**Pseudomonas phage phiKZ Q8SDC5 PHIKZ037**

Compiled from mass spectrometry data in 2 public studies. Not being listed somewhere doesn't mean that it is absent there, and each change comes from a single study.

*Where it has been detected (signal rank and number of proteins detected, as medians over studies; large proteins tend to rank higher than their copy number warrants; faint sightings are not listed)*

cultured cells (Pseudomonas aeruginosa with Pseudomonas phage phiKZ) | rank 670 of 3000 (2 studies, 190 to 1200)

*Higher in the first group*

phiKZ infection (5 min) vs uninfected, without Juk — Pseudomonas aeruginosa cells grown in culture — 11x (n=3)

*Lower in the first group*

Juk-expressing vs Juk-lacking cells, both infected with phiKZ for 5 min — Pseudomonas aeruginosa cells grown in culture — 4.9x (n=3)